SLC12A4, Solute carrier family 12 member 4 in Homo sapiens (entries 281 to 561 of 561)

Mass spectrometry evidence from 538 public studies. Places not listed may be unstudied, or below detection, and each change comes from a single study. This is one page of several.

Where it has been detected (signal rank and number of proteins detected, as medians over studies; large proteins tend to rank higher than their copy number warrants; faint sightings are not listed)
  organotypic epidermis — no. 4000 of 6700 (1 study)
  white matter — no. 4000 of 6900 (1 study)
  A375R cells — no. 3700 of 5600 (1 study)
  enteroids — no. 3900 of 6300 (1 study)
  skin tumor — no. 4000 of 6500 (1 study)
  OV81.2 cells — no. 4200 of 7200 (1 study)
  NCI-H1975 cells — no. 4400 of 7900 (1 study)
  pancreas — no. 3600 of 5500 (2 studies, 3100 to 4200)
  low-grade serous ovarian carcinoma cell lines — no. 3600 of 5500 (1 study)
  A375 cells — no. 4000 of 6500 (8 studies, middle half 3400 to 4300)
  LX-2 cells — no. 4200 of 7300 (2 studies, 3700 to 4800)
  MFM223 and MDA-MB-231 cells — no. 4100 of 6900 (1 study)
  induced neurons — no. 4400 of 7800 (2 studies, 3600 to 5200)
  SNU-423 cells — no. 4100 of 6600 (1 study)
  2-cell embryo — no. 3900 of 6100 (1 study)
  K562 cells — no. 4300 of 7300 (8 studies, middle half 3500 to 4600)
  SW1990 cells — no. 4300 of 7000 (1 study)
  DLD-1 cells — no. 4900 of 9300 (2 studies, 4700 to 5200)
  intestinal epithelial cell monolayers — no. 3800 of 5500 (1 study)
  MelJuSo cells — no. 4200 of 6700 (1 study)
  skin organoid epidermis — no. 4400 of 7100 (1 study)
  JJN-3 cells — no. 4800 of 8400 (1 study)
  renal proximal tubular epithelial cells — no. 4500 of 7500 (1 study)
  MAST109 cells — no. 4900 of 8700 (1 study)
  iPSC-derived cardiac cells — no. 4300 of 6800 (1 study)
  Calu-3 cells (Homo sapiens with Severe acute respiratory syndrome coronavirus 2) — no. 4500 of 7400 (3 studies, 3300 to 4900)
  colorectal tumor — no. 5300 of 10000 (1 study)
  NCI-H2030 cells — no. 4300 of 6500 (2 studies, 3400 to 5100)
  HCT116 cells — no. 4700 of 7900 (8 studies, middle half 4300 to 5200)
  SH-SY5Y cells — no. 5000 of 9000 (6 studies, 3300 to 6100)
  HEK293T cells — no. 4700 of 7800 (7 studies, 3200 to 5000)
  Calu-3 cells — no. 4600 of 7400 (2 studies, 4300 to 4900)
  A549-ACE2 cells — no. 4200 of 6300 (1 study)
  SKOV3-IP1 cells — no. 4200 of 6300 (1 study)
  AsPC-1 cells — no. 4400 of 6700 (1 study)
  A549-ACE2 cells (Homo sapiens with Severe acute respiratory syndrome coronavirus 2) — no. 4300 of 6300 (1 study)
  OPM-2 cells — no. 4900 of 8100 (1 study)
  prostate cancer cells — no. 5000 of 8400 (2 studies, 3900 to 6000)
  ovarian tumor — no. 5100 of 8900 (1 study)
  renal proximal tubular epithelial cells (Homo sapiens with BK polyomavirus) — no. 4700 of 7500 (1 study)
  jejunal enteroids — no. 4500 of 6700 (1 study)
  lung — no. 5400 of 9800 (2 studies, 4900 to 6000)
  SK-MEL-2 cells — no. 4500 of 6600 (1 study)
  LPS141 cells — no. 4500 of 6600 (1 study)
  Mast97 cells — no. 5200 of 8700 (1 study)
  LS180 cells — no. 5800 of 11000 (1 study)
  NB1 cells — no. 5100 of 8300 (2 studies, 4700 to 5500)
  MD55A3 cells — no. 4900 of 7700 (1 study)
  DAOY cells — no. 4700 of 7000 (1 study)
  SU.86.86 cells — no. 5000 of 7900 (1 study)
  breast — no. 4900 of 7300 (1 study)
  SW1463 cells — no. 5300 of 8600 (1 study)
  A431 cells — no. 5200 of 8000 (2 studies, 4900 to 5500)
  hESC-derived organoids — no. 5000 of 7200 (1 study)
  293T cells (Homo sapiens with Severe acute respiratory syndrome coronavirus 2) — no. 5100 of 7600 (1 study)
  KYSE-270 cells — no. 5400 of 8300 (1 study)
  293T cells — no. 5200 of 7600 (1 study)
  Flp-In T-REx 293 cells — no. 5500 of 8300 (1 study)
  medulloblastoma — no. 5500 of 8200 (1 study)
  lymphoma cell lines — no. 5800 of 9100 (1 study)
  medulloblastoma tumor — no. 5600 of 8300 (1 study)
  NALM-6 cells — no. 5600 of 8100 (1 study)
  LP-1 cells — no. 5700 of 8100 (1 study)
  T-REx-293 cells — no. 6200 of 8900 (1 study)

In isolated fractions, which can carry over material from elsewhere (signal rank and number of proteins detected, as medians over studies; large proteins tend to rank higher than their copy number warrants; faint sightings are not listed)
  MIA PaCa-2 cells, cell surface — no. 160 of 1300 (1 study)
  pancreatic stellate cells, cell surface — no. 190 of 1800 (1 study)
  HFFF-TERT fibroblasts, cell surface — no. 200 of 1900 (2 studies, 140 to 260)
  HF-TERT fibroblasts, cell surface (Homo sapiens with human cytomegalovirus) — no. 190 of 1700 (1 study)
  MRC-5 cells, membranes — no. 340 of 2800 (1 study)
  myoblasts, membranes — no. 360 of 3000 (1 study)
  plasma cells, cell surface — no. 410 of 3500 (1 study)
  HaCaT cells, cell surface — no. 300 of 1100 (1 study)
  A549 cells, early endosomes (Homo sapiens with Influenza A virus) — no. 790 of 7400 (1 study)
  ARPE-19 cells, late endosomes — no. 460 of 2400 (1 study)
  metastatic melanoma tissue, extracellular vesicles — no. 800 of 6000 (1 study)
  lung adenocarcinoma cell lines, membranes — no. 520 of 2200 (1 study)
  A549 cells, late endosomes (Homo sapiens with Influenza A virus) — no. 940 of 7200 (1 study)
  engineered vascular tissue, ECM-enriched extract (guanidine) — no. 990 of 7800 (1 study)
  retinal pigment epithelium, mitochondria-enriched fraction — no. 800 of 4100 (1 study)
  fibroblasts, organelles (Homo sapiens with Murine respirovirus) — no. 1000 of 6700 (1 study)
  RPE1 cells, DNA-protein cross-links — no. 590 of 2200 (1 study)
  fibroblasts, organelles — no. 1000 of 6700 (1 study)
  engineered vascular tissue, soluble extract — no. 1200 of 8100 (1 study)
  ARPE-19 cells, early endosomes — no. 680 of 2600 (1 study)
  rhabdomyosarcoma cells, membranes — no. 950 of 4500 (1 study)
  vascular smooth muscle cells, extracellular vesicles — no. 1100 of 3900 (1 study)
  RPE1 cells, chromatin — no. 1300 of 4600 (1 study)
  glioblastoma cells, mitochondria-associated membranes — no. 1700 of 7500 (1 study)
  IMR-90 cells, insoluble fraction — no. 1700 of 7300 (1 study)

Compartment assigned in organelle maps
  Golgi apparatus, including endosome and lysosome (UniProt gives cell membrane) — HCC827 cells, MCF7 cells, NCI-H322 cells, U251 cells
  cytoplasm (UniProt gives cell membrane) — MRC-5 cells

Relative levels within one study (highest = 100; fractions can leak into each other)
  pleura cancer cell lines 100, central nervous system cancer cell lines 85, soft tissue cancer cell lines 79, thyroid cancer cells 65, down to haematopoietic and lymphoid cancer cell lines 21
  hCMEC/D3 cells plasma membrane 100, hCMEC/D3 cells crude membranes 68, HBMEC/ciB cells plasma membrane 47, HBMEC/ciB cells crude membranes 37
  BT-549 cells 100, HCC1937 cells 94, HCC1954 cells 70, HCC1569 cells 49, down to MCF7 cells 29
  SUM149PT cells 100, BT-20 cells 86, T47D cells 83, HCC38 cells 70, down to MCF7 cells 37
  hepatic stellate cells 100, liver sinusoidal endothelial cells 19, Kupffer cells 6, hepatocytes 3
  foreskin fibroblasts 100, induced pluripotent stem cells 45, embryoid bodies 44
  foreskin fibroblasts 100, embryoid bodies 50, embryonic stem cells 46
  foreskin fibroblasts 100, embryoid bodies 71, embryonic stem cells 54
  EBV B lymphoblastoid cells cell surface 100, KOPN-8 cells cell surface 72, REH cells cell surface 47, TOM-1 cells cell surface 31, down to RS4;11 cells cell surface 17
  SK-MEL-1 cells 100, RPMI-7951 cells 93, SK-MEL-3 cells 91, SH-4 cells 58, down to G-361 cells 46
  COG-LL-394h cells 100, TALL-104 cells 79, COG-LL-356h cells 74, COG-LL-317 cells 67, down to ALL-PO cells 26
  TT cells 100, SU.86.86 cells 39, KYSE-270 cells 32, COR-L24 cells 18
  Caco-2 cells membranes 100, PNT2 cells membranes 54
  iPSC-derived endothelial cells 100, HUVEC 57, induced pluripotent stem cells 15
  fractions of trophectoderm stem cells: nanovesicles 100, extracellular vesicles 78, whole 38
  RPE1 cells 100, U2OS cells 75, HCT116 cells 20, HEK293T cells 14
  Huh7 cells 100, HepG2 cells 86, HuH-6 cells 74, HLF cells 73, down to Hep3B cells 21
  SK-MEL-147 cells 100, LPS141 cells 74, BLM cells 57, NCI-H1975 cells 51, down to MCF7 cells 17
  Huh7 cells 100, HepG2 cells 86, Huh-6 cells 74, HLF cells 73, down to Hep3B cells 21
  astrocytes 100, GIN31 cells 42, GIN28 cells 24, GIN8 cells 19
  CaOV3 cells 100, A2780 cells 44, IGROV1 cells 42, SK-OV-3 cells 42, down to ES-2 cells 23
  NOMO-1 cells 100, K562 cells 39, MOLM-16 cells 33
  fractions of HEK293T cells: REEP5-positive ER membrane vesicles 100, microsomes 50, whole 18
  fractions of HEK293T cells: microsomes 100, SEC61b-positive ER membrane vesicles 99, whole 34

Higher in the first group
  bleomycin (60 ug/mL, 72 h) vs DMSO control, in human A549 lung adenocarcinoma cells: 1.7x (n=5)
  EBV infection (14 days) vs uninfected, in primary B cells isolated from human peripheral blood and cultured: 1.7x (n=3)
  EBV infection (28 days) vs uninfected, in primary B cells isolated from human peripheral blood and cultured: 2.1x (n=3)
  1% O2 vs 20% O2 for 7 days, in primary human coronary artery endothelial cells cultured for 7 days: 1.8x (n=5)
  covalent PIN1 inhibitor CL71 vs DMSO, in cultured human cells: 1.6x (n=2)
  Torin plus ATR inhibitor vs Torin alone, in cultured human cells (FamB set): 1.3x (n=4)
  STM METTL3 inhibitor vs DMSO, in cultured human cells: 1.4x (n=4)
  embryoid body differentiation vs undifferentiated stem cells, in embryoid bodies differentiated from human HS980 embryonic stem cells vs human HS980 embryonic stem cells: 1.3x (n=3)
  YRDC knockdown vs control knockdown, both in high threonine medium, in human GSC456 glioblastoma stem cells: 1.3x (n=4)
  gefitinib-resistant HCC827/GR vs parental HCC827, in human HCC827 lung adenocarcinoma cells: 2.4x (n=3)
  ATPAF1, ATPAF2 and FMC1 triple knockout vs wild type, in mitoplasts from human HEK293 cells: 1.5x (n=2)
  chronic heat stress 39 °C for 4 days vs 37 °C, wild type, in human HEK293T cells: 2.5x (n=3)
  chronic heat stress 39 °C for 1 day vs 37 °C, Hsp90α knockout, in human HEK293T cells: 1.8x (n=3)
  chronic heat stress 39 °C for 4 days vs 37 °C, Hsp90α knockout, in human HEK293T cells: 4.6x (n=3)
  chronic heat stress 39 °C for 1 day vs 37 °C, Hsp90β knockout, in human HEK293T cells: 1.6x (n=3)
  chronic heat stress 39 °C for 4 days vs 37 °C, Hsp90β knockout, in human HEK293T cells: 3.2x (n=3)
  DMAC1 knockout vs wild type, in human HEK293T cells: 1.6x (n=3)
  MG132 (from 2 h after infection) vs no MG132, in vaccinia virus infection at 12 h, in human HFFF-TERT fibroblasts: 1.3x (n=3)
  vaccinia virus infection (18 h) vs mock, in human HFFF-TERT fibroblasts, cell-surface glycoprotein enrichment: 1.6x (n=2)
  miR-940 overexpression vs control pre-miR transfection, in human HT-1080 fibrosarcoma cells: 2.7x (n=4)
  PHD2 and GSTP1 double knockout vs control, in human HT29 colorectal cancer cells: 2.1x (n=3)
  ionizing radiation-induced senescence vs proliferating cells, in human hTERT RPE-1 retinal pigment epithelial cells: 2.1x (n=4)
  Inflachromene (5 days) vs untreated, in proliferative early-passage human IMR90 lung fibroblasts: 1.9x (n=3)
  induced hepatocytes vs iPSCs, both control, in induced hepatocytes differentiated from human iPSCs in culture vs human induced pluripotent stem cells: 2.1x (n=5)
  Ngn2-induced neurons (18 days) vs hiPSCs, in human hiPSC-derived Ngn2-induced neurons vs human hiPSCs: 2.5x (n=2)
  day 2 vs day 0 of neuronal differentiation, in H9 human embryonic stem cells differentiating into induced neurons by NGN2 induction: 1.4x (n=2)
  day 4 vs day 0 of neuronal differentiation, in H9 human embryonic stem cells differentiating into induced neurons by NGN2 induction: 1.7x (n=2)
  FAM134A/B/C, TEX264 and CCPG1 quintuple knockout vs wild type, in day-12 induced neurons derived from human H9 embryonic stem cells: 1.3x (n=3)
  ATG12 knockout vs wild type, in day-12 induced neurons derived from human H9 embryonic stem cells: 1.6x (n=3)
  pro-fibrotic conditions (no bFGF, higher seeding density) vs control (bFGF), in decellularized extracellular matrix deposited by iPSC-derived cardiac fibroblasts: 1.7x (n=3)
  day 60 vs day 5 of maturation, wild type, in human iPSC-derived cardiomyocytes: 10x (n=3)
  day 60 vs day 5 of maturation, cTnC D65A mutant, in human iPSC-derived cardiomyocytes: 6.8x (n=3)
  iPSC-derived endothelial cells (day 21) vs undifferentiated iPSCs, in human iPSC-derived endothelial cells vs human induced pluripotent stem cells: 6.7x (n=3)
  day 17 of differentiation vs day 0, in human induced pluripotent stem cells differentiated into keratinocytes in culture: 2.9x (n=5)
  day 9 of differentiation vs day 0 iPSCs, in human Ff-I01 iPSCs differentiated into hepatocyte-like cells in 2D culture: 1.4x (n=3)
  day 11 of differentiation vs day 0 iPSCs, in human Ff-I01 iPSCs differentiated into hepatocyte-like cells in 2D culture: 1.4x (n=3)
  day 13 of differentiation vs day 0 iPSCs, in human Ff-I01 iPSCs differentiated into hepatocyte-like cells in 2D culture: 2.4x (n=3)
  day 17 of differentiation vs day 0 iPSCs, in human Ff-I01 iPSCs differentiated into hepatocyte-like cells in 2D culture: 5.3x (n=2)
  day 21 of differentiation vs day 0 iPSCs, in human Ff-I01 iPSCs differentiated into hepatocyte-like cells in 2D culture: 4.4x (n=3)
  chronic BRAF-inhibitor resistant vs parental, both DMSO-treated, in human K029A melanoma cells: 1.8x (n=3)
  PMA vs untreated, in SNORD91A-inactivated cells, in human K562 cells with SNORD91A gene inactivated: 1.5x (n=4)
  ATP6V1E1 knockdown vs non-targeting control, in lysosomes isolated by Lyso-IP from human K562 CRISPRi cells (total lysosomal extract): 1.6x (n=3)
  differentiation day 4 (96 h) vs proliferating myoblasts (day -1), in immortalized human KM155C25 skeletal muscle satellite cells: 1.3x (n=3)
  compound T (48 h) vs DMSO, in human LNCaP cells: 1.5x (n=3)
  CL1-5 cell line vs CL1-0 cell line, in membrane proteins from human lung adenocarcinoma cell lines: 1.6x (n=3)
  TGF-β1 (10 days) vs untreated, in human MCF10A cells: 1.7x (n=2)
  PLXNB2 siRNA knockdown vs control siRNA, both as clusters, in human MDA-MB-231 breast cancer cells: 1.6x (n=3)
  palbociclib (7 days) vs DMSO, in serum-containing medium, in human MDA-MB-231 breast cancer cells: 1.7x (n=2)
  palbociclib (7 days) vs DMSO, serum-free medium for the last 24 h, in human MDA-MB-231 breast cancer cells: 1.6x (n=3)
  day 10 vs day 1 of differentiation, with IGF1, in primary human myotubes differentiated in culture from skeletal muscle myoblasts in serum-free medium: 1.5x (n=4)
  JWJ-01-306 (5 days) vs DMSO, in human pancreatic ductal adenocarcinoma cells: 1.5x (n=3)
  500 nM brequinar (7 days) vs DMSO, in human PaTu-8902 pancreatic cancer cells: 1.6x (n=3)
  5 uM brequinar (7 days) vs DMSO, in human PaTu-8902 pancreatic cancer cells: 2.3x (n=3)
  5 uM brequinar (24 h) vs DMSO, in human PaTu-8988T pancreatic cancer cells: 1.3x (n=3)
  day 8 vs day 0 of neuronal induction, 2D culture, in human ReNcell neural stem cells differentiated into neurons: 1.8x (n=2)
  day 18 vs day 0 of neuronal induction, 2D culture, in human ReNcell neural stem cells differentiated into neurons: 1.5x (n=2)
  palbociclib alone (enlarged) vs palbociclib plus Torin1 for 6 days, in human RPE1 cells arrested in G1 with palbociclib: 1.4x (n=3)
  CTCF degradation by IAA (48 h) vs untreated, in human SEM B-cell acute lymphoblastic leukemia cells carrying an auxin-inducible degron on CTCF: 1.4x (n=3)
  FT671 vs DMSO, undifferentiated, in human SH-SY5Y neuroblastoma cells: 3.6x (n=3)
  retinoic acid in 10% FBS for 6 days vs undifferentiated, in human SH-SY5Y neuroblastoma cells: 2.4x (n=3)
  retinoic acid then retinoic acid plus TPA in 10% FBS for 6 days vs undifferentiated, in human SH-SY5Y neuroblastoma cells: 2.6x (n=3)
  retinoic acid in 3% FBS for 6 days vs undifferentiated, in human SH-SY5Y neuroblastoma cells: 2.4x (n=3)
  retinoic acid then retinoic acid plus TPA in 3% FBS for 6 days vs undifferentiated, in human SH-SY5Y neuroblastoma cells: 2x (n=3)
  differentiation for 10 days vs undifferentiated, wild type, in human SH-SY5Y neuroblastoma cells: 1.7x (n=3)
  MZ1-resistant vs parental, in human SUM159 breast cancer cells: 1.6x (n=4)
  hypoxia vs normoxia, both at pH 6.4, in human SW1222 colorectal cancer cells: 1.6x (n=3)
  acidic pH 6.4 vs pH 7.4, both in hypoxia, in human SW1222 colorectal cancer cells: 1.6x (n=3)
  early-onset Alzheimer's disease vs age-matched cognitively unimpaired younger controls, in post-mortem middle temporal lobe grey matter from human donors: 1.5x (n=11)
  PMA-differentiated M0 macrophages vs undifferentiated THP-1 monocytes, in PMA-differentiated human THP-1 macrophages vs human THP-1 cells: 2x (n=3)
  chloroquine vs untreated, both in MAP1LC3B knockout, in small extracellular vesicles from human triple-negative breast cancer cells: 1.3x (n=2)
  temozolomide for 3 days vs untreated, in human U251 glioblastoma cells under continuous temozolomide treatment: 1.6x (n=5)
  temozolomide for 6 days vs untreated, in human U251 glioblastoma cells under continuous temozolomide treatment: 1.7x (n=5)
  aging vs control, in human WI-38 fibroblast cells: 1.7x

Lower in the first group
  22Rv1 prostate cancer cells vs benign RWPE-1 cells, both in MEM, in human 22Rv1 prostate cancer cells vs human RWPE-1 benign prostate epithelial cells: 5.7x (n=3)
  NS1 G184R vs NS1 G184 virus (dsRNA-binding mutant, F103/M106 background), in human A549 cells: 1.7x (n=6)
  c9+FTLD-TDP vs healthy control, in brain tissue from human donors: 1.8x (n=10)
  day 7 of neuronal induction vs undifferentiated iPSCs, in human iPSC-derived cells carrying doxycycline-inducible NGN2, cultured feeder-free: quantified only in iPSC (n=3)
  day 14 of neuronal induction vs undifferentiated iPSCs, in human iPSC-derived cells carrying doxycycline-inducible NGN2, cultured feeder-free: quantified only in iPSC (n=3)
  iPSC 201B7 vs parental dermal fibroblasts, in human induced pluripotent stem cells 201B7 vs human dermal fibroblasts HDF1388 in culture: 12x (n=3)
  JC polyomavirus infection (day 21) vs mock infection, in small extracellular vesicles from the supernatant of human iPSC-derived astrocytes: 1.6x (n=4)
  day 7 of neuronal differentiation vs undifferentiated iPSCs, in human KOLF2.1J iPSCs differentiated into neurons in culture: 1.7x (n=5)
  day 10 of neuronal differentiation vs undifferentiated iPSCs, in human KOLF2.1J iPSCs differentiated into neurons in culture: 5.9x (n=5)
  day 14 of neuronal differentiation vs undifferentiated iPSCs, in human KOLF2.1J iPSCs differentiated into neurons in culture: 5.9x (n=5)
  day 21 of neuronal differentiation vs undifferentiated iPSCs, in human KOLF2.1J iPSCs differentiated into neurons in culture: 5.6x (n=5)
  activation for 18 h vs unstimulated, in human Jurkat T cells: 2.7x (n=3)
  LNCaP prostate cancer cells vs benign RWPE-1 cells, both in MEM, in human LNCaP prostate cancer cells vs human RWPE-1 benign prostate epithelial cells: 7.8x (n=3)
  radioresistant vs parental (radiosensitive), in human MDA-MB-231 triple-negative breast cancer cells: 1.7x (n=3)
  ALKAL2 with lorlatinib vs ALKAL2 alone, 24 h, in human NB1 neuroblastoma cells: 1.3x (n=2)
  STAU1 knockdown vs control, in human RD embryonal rhabdomyosarcoma cells: 2.4x (n=3)
  doxycycline-induced EWSR1-FLI1 knockdown vs untreated, in human RD-ES Ewing sarcoma cells with doxycycline-inducible EWSR1-FLI1 shRNA: 1.6x (n=3)
  10 µM TBBPA vs DMSO (8 days), in in vitro differentiated human SGBS adipocytes: 1.6x (n=4)
  10 µM TCBPA vs DMSO (8 days), in in vitro differentiated human SGBS adipocytes: 1.6x (n=4)
  MPP8 knockout vs non-targeting control, in human SK-N-BE2 neuroblastoma cells expressing Cas9: quantified only in NTC control (n=3)

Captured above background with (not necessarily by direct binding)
  CAR-BirA BioID vs control construct, in streptavidin pull-downs from human 16HBE bronchial epithelial cells: quantified only in CAR-BirA (n=4)
  HA-SARS-CoV-2 ORF3 pull-down vs control pull-down, in anti-HA pull-downs from human A549 cells expressing HA-tagged viral proteins: 5.9x (n=4)
  MyrPalm-BirA* with biotin vs non-targeted BirA*, in streptavidin pull-downs from sucrose-gradient fractions of human cells expressing MyrPalm-BirA* vs streptavidin pull-downs from sucrose-gradient fractions of human cells expressing BirA*: quantified only in MyrPalm plus biotin (n=2)
  CD47 pull-down vs control vector, in anti-HA pull-downs from human glioblastoma cells: 11x (n=3)
  FLAG-ACAD11 pull-down vs empty vector control pull-down, in anti-FLAG pull-downs from human HEK293 cells: 15x (n=5)
  Kir2.1 wild-type BioID vs transmembrane control BioID, in BirA*-FLAG bait BioID streptavidin pull-downs from human Flp-In T-REx 293 cells: quantified only in Kir2.1 WT (n=3)
  Kir2.1 Δ314-315 mutant BioID vs transmembrane control BioID, in BirA*-FLAG bait BioID streptavidin pull-downs from human Flp-In T-REx 293 cells: quantified only in Kir2.1 mutant (n=3)
  SLC12A6 pull-down vs GFP-SH control pull-down, in Strep-Tactin pull-downs from human HEK293 cells with doxycycline-induced tagged protein expression: quantified only in SLC12A6 bait (n=2)
  EGFP-MAST1 truncation mast27 pull-down vs EGFP alone, in GFP-Trap pull-downs from human HEK293 cells overexpressing EGFP-tagged constructs: quantified only in MAST1 trunc 27 (n=3)
  EGFP-MAST1 truncation mast168 pull-down vs EGFP alone, in GFP-Trap pull-downs from human HEK293 cells overexpressing EGFP-tagged constructs: quantified only in MAST1 trunc 168 (n=3)
  biotinylated glycoproteins vs non-biotinylated background, parental cells, in cell surface of human 293T cells: 99x (n=4)
  biotinylated glycoproteins vs non-biotinylated background, TECPR2 mutant cells, in cell surface of human 293T cells: 260x (n=4)
  miniTurbo-CSNK1G1 (30 min biotin) vs miniTurbo-V5 alone (60 min biotin), in streptavidin pull-downs from human HEK293T cells: quantified only in CK1γ1 bait (n=3)
  VPS72 antibody IP vs GFP antibody IP, in native mononucleosome chromatin immunoprecipitates from human HEK293T cells: quantified only in VPS72 IP (n=2)
  TYK2-TurboID vs TurboID-GFP-NES, both with IFN-α2 for 120 min, in streptavidin pull-downs of biotinylated proteins from human MRC-5/hTERT lung fibroblasts expressing TurboID fusions: quantified only in TYK2 120 min (n=3)
  biotin-labelled surface pull-down vs no-biotin control, in surface-biotinylated proteins from human U-87 MG glioblastoma cells: quantified only in U87 biotin (n=3)
  surface-biotinylated capture vs control capture, normoxia, in streptavidin pull-downs from human U87MG glioma cells: 3.7x (n=3)
  endocytosed biotinylated capture vs control capture, normoxia, in streptavidin pull-downs from human U87MG glioma cells: 11x (n=3)
  endocytosed biotinylated capture vs control capture, hypoxia, in streptavidin pull-downs from human U87MG glioma cells: 11x (n=3)

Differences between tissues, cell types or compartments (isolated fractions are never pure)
  blood outgrowth endothelial cells vs umbilical vein endothelial cells, both untreated, in Homo sapiens: 1.9x higher (n=3)
  cancer-associated fibroblasts vs cancer cell lines, in Homo sapiens: 2.5x higher (n=3)
  isolated cerebral vessels vs bulk cortical tissue, in cortical brain tissue of healthy adult humans: 4.5x higher (n=4)
  fibroblasts vs iPSCs, in Homo sapiens: 2.2x higher (n=3)
  foreskin fibroblasts vs H9 embryonic stem cells, in Homo sapiens: 2.2x higher (n=3)
  foreskin fibroblasts vs HS980 embryonic stem cells, in Homo sapiens: 1.9x higher (n=3)
  HBMEC/ciB vs hCMEC/D3 plasma membrane, in Homo sapiens plasma membrane: 2.1x lower (n=3)
  microsomes vs cell lysate, in human HEK293T cells expressing cleavable epitope-tagged REEP5: 2.7x higher (n=3)
  microsomes vs cell lysate, in human HEK293T cells expressing cleavable epitope-tagged SEC61b: 2.7x higher (n=3)
  hepatic stellate cells vs hepatocytes, in Homo sapiens: 35x higher (n=3)
  HepG2 cells vs PH5CH hepatocytes, in Homo sapiens: 2.4x higher (n=3)
  HUVECs vs iPSCs, in Homo sapiens: 3.7x higher (n=3)
  KURAMOCHI vs OVSAHO cells, in Homo sapiens: 1.5x higher (n=6)
  KURAMOCHI vs CAOV3 cells, in Homo sapiens: 2.4x lower (n=6)
  CD44-negative GLAST-negative oligodendrocyte-like cells vs CD44-positive GLAST-positive astrocyte-like cells, in sorted cells of the IDH1-mutant astrocytoma-derived line LGG275 after growth factor withdrawal: 1.7x lower (n=3)
  liver sinusoidal endothelial cells vs hepatocytes, in Homo sapiens: 6.5x higher (n=3)
  RS4;11 B-ALL cells vs EBV B lymphoblastoid cells, in Homo sapiens cell surface: 5x lower (n=3)
  small extracellular vesicles vs cell lysate, in human SW620 colorectal cancer cells: quantified only in SW620 sEV (n=3)
  fibroblast-like synoviocytes vs mesenchymal stromal cells, in Homo sapiens: 1.6x lower (n=5)
  extruded nanovesicles vs whole cell lysate, in Homo sapiens trophectoderm stem cells: 2.2x higher (n=5)
  extracellular vesicles vs whole cell lysate, in Homo sapiens trophectoderm stem cells: 2.1x higher (n=6)

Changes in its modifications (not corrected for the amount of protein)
  K1010 ubiquitylation (GlyGly on lysine) (Q9UP95): atrial fibrillation vs sinus rhythm, in left atrial appendage tissue of patients undergoing cardiac valve surgery: 1.9x higher (n=3)
  K893 ubiquitylation (GlyGly on lysine) (Q9UP95): atrial fibrillation vs sinus rhythm, in left atrial appendage tissue of patients undergoing cardiac valve surgery: 2.3x higher (n=3)
  S104 phosphorylation (Q9UP95): vvDD-IL2 vaccinia virus infection vs mock, in human PANC-1 pancreatic carcinoma cells: 4.2x higher (n=4)
  S104 phosphorylation (Q9UP95): DYRK1A(WT)-SFB overexpression vs parental, in human RPE-1 retinal pigment epithelial cells: 1.7x higher (n=4)
  S104 phosphorylation (Q9UP95): kinase-dead DYRK1A(K188R)-SFB vs wild-type DYRK1A-SFB overexpression, in human RPE-1 retinal pigment epithelial cells: 1.9x lower (n=4)
  S46 phosphorylation (Q9UP95): DYRK1A(WT)-SFB overexpression vs parental, in human RPE-1 retinal pigment epithelial cells: 5.6x higher (n=4)
  S46 phosphorylation (Q9UP95): kinase-dead DYRK1A(K188R)-SFB vs wild-type DYRK1A-SFB overexpression, in human RPE-1 retinal pigment epithelial cells: 4.5x lower (n=4)
  S47 phosphorylation (Q9UP95): 30 min anti-IgM stimulation vs unstimulated, both with DMSO solvent, in human BL-2 Burkitt lymphoma cells: 1.3x higher (n=2)
  S47 phosphorylation (Q9UP95): 10% serum (10 min) vs untreated, in human DLD-1 cells: 1.8x higher (n=4)
  S47 phosphorylation (Q9UP95): DYRK1B-SFB overexpression (doxycycline, 36 h) vs DYRK1B control line, in human RPE1 epithelial cells: 7x higher (n=2)
  S47 phosphorylation (Q9UP95): DYRK1A(WT)-SFB overexpression vs parental, in human RPE-1 retinal pigment epithelial cells: 7.3x higher (n=4)
  S47 phosphorylation (Q9UP95): kinase-dead DYRK1A(K188R)-SFB vs wild-type DYRK1A-SFB overexpression, in human RPE-1 retinal pigment epithelial cells: 8.7x lower (n=4)
  S51 phosphorylation (Q9UP95): 30 min anti-IgM stimulation vs unstimulated, both with DMSO solvent, in human BL-2 Burkitt lymphoma cells: 2.2x higher (n=2)
  S51 phosphorylation (Q9UP95): 10% serum (10 min) vs untreated, in human cardiac myocytes (HCM) in culture: 4.8x higher (n=4)
  S51 phosphorylation (Q9UP95): 10% serum (10 min) vs untreated, in human DLD-1 cells: 3x higher (n=4)
  S51 phosphorylation (Q9UP95): 10% serum (10 min) vs untreated, in human ML-1 cells: 2.6x higher (n=4)
  S51 phosphorylation (Q9UP95): USP7 inhibitor (2 h) vs untreated, in human retinal pigment epithelial cells: 1.3x higher (n=3)
  S51 phosphorylation (Q9UP95): USP7 inhibitor (4 h) vs untreated, in human retinal pigment epithelial cells: 1.5x higher (n=2)
  S51 phosphorylation (Q9UP95): okadaic acid vs untreated, in human retinal pigment epithelial cells: 1.3x higher (n=3)
  S56 phosphorylation (Q9UP95): DYRK1A(WT)-SFB overexpression vs parental, in human RPE-1 retinal pigment epithelial cells: 1.4x higher (n=4)
  S88 phosphorylation (Q9UP95): DYRK1A(WT)-SFB overexpression vs parental, in human RPE-1 retinal pigment epithelial cells: 1.7x higher (n=4)
  S964 phosphorylation (Q9UP95): cisplatin for 24 h vs untreated, V5-CT45 cells, in human OVCAR5 ovarian cancer cells: 1.5x higher (n=4)
  S964 phosphorylation (Q9UP95): USP7 inhibitor (2 h) vs untreated, in human retinal pigment epithelial cells: 1.5x higher (n=3)
  S964 phosphorylation (Q9UP95): USP7 inhibitor (4 h) vs untreated, in human retinal pigment epithelial cells: 1.7x higher (n=2)
  S964 phosphorylation (Q9UP95): okadaic acid vs untreated, in human retinal pigment epithelial cells: 3.9x higher (n=3)
  S967 phosphorylation (Q9UP95): cisplatin for 24 h vs untreated, V5 control cells, in human OVCAR5 ovarian cancer cells: 1.6x lower (n=4)
  S967 phosphorylation (Q9UP95): USP7 inhibitor (4 h) vs untreated, in human retinal pigment epithelial cells: 1.3x higher (n=2)
  S967 phosphorylation (Q9UP95): okadaic acid vs untreated, in human retinal pigment epithelial cells: 2x higher (n=3)
  S967 phosphorylation (Q9UP95): MRTX1257 (72 h) vs DMSO, in human SW837 colorectal cancer cells: 1.5x lower (n=4)
  T926 phosphorylation (Q9UP95): GLP-1 (100 nM) vs buffer with 10 mM glucose, in human pancreatic islets from an organ donor: 3x higher (n=4)
  T983 phosphorylation (Q9UP95): 10% serum (10 min) vs untreated, in human HaCaT cells: 2.3x higher (n=4)
  T983 phosphorylation (Q9UP95): 10% serum (10 min) vs untreated, in human ML-1 cells: 1.5x higher (n=4)
  Y17 phosphotyrosine (Q9UP95): pirtobrutinib vs DMSO in BTK L528W cells, in human TMD8 lymphoma cells expressing BTK: 1.7x higher (n=3)